# Rattus norvegicus Il1rapl1 Interleukin-1 receptor accessory protein-like 1

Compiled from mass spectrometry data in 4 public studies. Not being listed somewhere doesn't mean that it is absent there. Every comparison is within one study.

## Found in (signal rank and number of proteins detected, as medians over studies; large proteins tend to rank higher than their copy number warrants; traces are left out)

* medial prefrontal cortex	#2600 of 4500 (1 study)
* hippocampus	#4200 of 8500 (2 studies, 4100 to 4300)
* frontal cortex	#4000 of 6700 (1 study)